Title: Serum metabolites of women without sleep apnea or PCOS, sampled during sleep (positive-mode LC-MS)

Serum was drawn from adult women with neither obstructive sleep apnea (OSA) nor polycystic ovary syndrome (PCOS), after they had entered slow-wave (deep) sleep. None were using continuous positive airway pressure (CPAP), the standard OSA treatment that keeps the airway open. These women are the healthy female reference in a study of how sex, PCOS and OSA shape the blood metabolome. Small molecules were measured by reversed-phase liquid chromatography–mass spectrometry in positive ion mode.

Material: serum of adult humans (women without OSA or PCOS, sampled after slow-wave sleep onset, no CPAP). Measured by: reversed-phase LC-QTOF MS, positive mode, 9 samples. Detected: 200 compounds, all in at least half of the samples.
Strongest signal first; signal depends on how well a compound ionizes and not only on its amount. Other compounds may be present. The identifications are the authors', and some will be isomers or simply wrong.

Leucine
Phenylalanine
PC 18:1_18:1 [detected in 8 of 9]
Tryptophan
Tyrosine
Hexose
Valine
LPC 18:0 (tentative)
LPC 20:3 (tentative)
PC [detected in 6 of 9]
Acetylcarnitine
Proline
LPC 20:4 (tentative)
Methionine
SM with a 16:0 acyl chain (tentative)
Uric acid
Pterin
Creatinine
Valine (tentative)
Uric acid (tentative)
CAR 3:0 (tentative)
Homogentisic acid [detected in 8 of 9]
Kynurenine
Creatine
Isovalerylcarnitine (tentative)
Azelaic acid
Inosine
Biliverdin
LPC 18:1 (tentative)
Hypoxanthine
Pipecolic acid
Trigonelline
2-Deoxyglucose
Phenylacetylglutamine (tentative)
Tyrosine (tentative)
2-Hydroxybutyric acid
Tryptophan betaine (tentative)
Hippuric acid
Hexose (tentative)
SM (tentative)
Methylparaben [detected in 8 of 9]
Guanosine
CAR 4:0 (tentative)
N1-Methyl-2-pyridone-5-carboxamide (tentative)
5-Valerolactone
trans-1,2-Cyclohexanediol
gamma-Glutamylisoleucine (tentative) [detected in 7 of 9]
Serotonin
Dimethylarginine (tentative)
Epinephrine
MG 18:1
Urea
Deoxycholic acid
PC 18:2_18:2 [detected in 8 of 9]
Ethyl 4-oxocyclohexanecarboxylate
Leucyl-phenylalanine (tentative) [detected in 7 of 9]
Glutamine
CAR 8:0 (tentative)
Uridine
Leucyl-leucine
LPC 22:6 (tentative)
Dimethylxanthine (tentative) [detected in 6 of 9]
Arg-Val-Trp
Histidine (tentative)
CAR 10:0 (tentative) [detected in 8 of 9]
CAR 10:1 (tentative)
5-Hydroxypentanoic acid [detected in 8 of 9]
4-Methyl-2-oxopentanoic acid [detected in 5 of 9]
SM
SM with a 18:0 acyl chain (tentative)
Suberic acid
12-Hydroxydodecanoic acid
2',4'-Dihydroxyacetophenone
Deoxyguanosine
Spermine
LPC 16:1 (tentative) [detected in 8 of 9]
LPC 17:0 (tentative) [detected in 7 of 9]
LPC 22:5
CAR 18:1 (tentative)
Gamma-glutamylphenylalanine (tentative) [detected in 6 of 9]
Retinoic acid
Xanthine
2-Hydroxyphenylacetic acid [detected in 8 of 9]
Cyclamic acid [detected in 5 of 9]
Gamma-glutamyltyrosine (tentative)
Indole-3-acetic acid
Normetanephrine
N-Acetylalanine
3-(Cystein-S-yl)acetaminophen (tentative)
CAR 16:0 (tentative)
Prolyl-hydroxyproline (tentative)
Cinnamoylglycine (tentative) [detected in 8 of 9]
Mevalonolactone
Lysine
Methylglutarylcarnitine (tentative)
C-Glycosyltryptophan (tentative)
3-Methoxytyrosine
4-Hydroxyphenylpyruvic acid [detected in 8 of 9]
Bradykinin des-Arg(9) (tentative)
N6-Isopentenyladenine
Dimethylxanthine [detected in 5 of 9]
Homostachydrine (tentative)
Cystine
Pantothenic acid
gamma-Glutamylmethionine (tentative)
Adenosine
Biotin
Methionyl-alanine (tentative)
Pyroglutamine (tentative) [detected in 6 of 9]
Ferulic acid
Threonine (tentative) [detected in 5 of 9]
Citric acid
Tiglylcarnitine (tentative) [detected in 7 of 9]
10-Hydroxydecanoic acid
Pimelic acid
Glutarylcarnitine (tentative)
Homoserine [detected in 7 of 9]
Glycocholic acid [detected in 8 of 9]
2-Methylglutaric acid
Cortisol
Dimethylguanosine (tentative)
Homovanillic acid
Urocanic acid
Ethylmalonic acid
Protocatechuic acid
3,4-Dihydroxybenzoic acid
Methyl indole-3-acetate [detected in 8 of 9]
Nicotinamide
Citrulline [detected in 6 of 9]
Cortisol 21-acetate [detected in 5 of 9]
S-Adenosylhomocysteine [detected in 7 of 9]
CAR 12:0 [detected in 7 of 9]
N-Acetylcysteine
5-Aminoimidazole ribotide (tentative)
Docosahexaenoic acid
Histidine
CAR 18:0 (tentative)
N-Acetylleucine [detected in 7 of 9]
Glutaric acid
N-Acetylmethionine [detected in 8 of 9]
11beta-Hydroxyandrost-4-ene-3,17-dione [detected in 6 of 9]
Alanine
Kynurenic acid
Ornithine
3-(2-Hydroxyphenyl)propanoic acid [detected in 7 of 9]
Methylhistidine [detected in 8 of 9]
Pyridoxamine [detected in 7 of 9]
2,6-Dihydroxypyridine
5-Hydroxyindoleacetic acid [detected in 7 of 9]
Anthranilic acid
Dimethyl maleate
1-Methyladenosine [detected in 7 of 9]
alpha-Tocopherol
LPC 18:2 (tentative) [detected in 8 of 9]
Pentitol
Betaine [detected in 6 of 9]
N-Acetylputrescine [detected in 8 of 9]
Glycerophosphocholine [detected in 7 of 9]
N-Acetylphenylalanine [detected in 8 of 9]
N-Cyclohexylformamide
Glyceric acid
Asparagine [detected in 6 of 9]
Pyridinecarboxylic acid [detected in 7 of 9]
N-Acetylaspartic acid [detected in 8 of 9]
S-Adenosylmethionine
5'-Methylthioadenosine [detected in 8 of 9]
Pantolactone [detected in 6 of 9]
LPE 22:6 (tentative) [detected in 5 of 9]
Methyl acetoacetate [detected in 5 of 9]
N6,N6,N6-Trimethyllysine [detected in 8 of 9]
4-Methylcatechol [detected in 6 of 9]
3-Hydroxyanthranilic acid [detected in 7 of 9]
Taurine
Glycine
Glycerophosphocholine (tentative) [detected in 5 of 9]
Cytosine
Shikimic acid
Sorbic acid [detected in 7 of 9]
3-Hydroxykynurenine [detected in 7 of 9]
Deoxyuridine [detected in 7 of 9]
gamma-Butyrolactone [detected in 6 of 9]
N4-Acetylcytidine (tentative) [detected in 6 of 9]
Phenylacetic acid [detected in 8 of 9]
Cysteine [detected in 8 of 9]
Glucosamine or Galactosamine or Mannosamine [detected in 8 of 9]
DG 16:0_16:0 [detected in 5 of 9]
Thyroxine
Spermidine [detected in 7 of 9]
N-Acetylhexosamine [detected in 7 of 9]
Trimethylamine [detected in 8 of 9]
Retinol [detected in 6 of 9]
Phthalic acid [detected in 5 of 9]
5'-Deoxyadenosine [detected in 5 of 9]
Cyclic AMP or cAMP [detected in 7 of 9]
Malic acid [detected in 6 of 9]
N-Acetylglutamic acid [detected in 6 of 9]
4-Coumaric acid [detected in 6 of 9]
Ethyl 3-indoleacetate [detected in 6 of 9]
DG 16:0_16:0 (tentative) [detected in 5 of 9]
Methylmaleic acid [detected in 5 of 9]

Essential and aromatic amino acids (leucine, phenylalanine, tryptophan, tyrosine, valine) lead the list, along with choline-containing lipids such as phosphatidylcholines, lysophosphatidylcholines and sphingomyelins, and short-chain acylcarnitines. Diet-derived compounds such as trigonelline, hippuric acid and a caffeine metabolite also appear, reflecting food and coffee intake. Many identifications are marked tentative, and signal intensity in this mode depends strongly on how well each compound ionizes.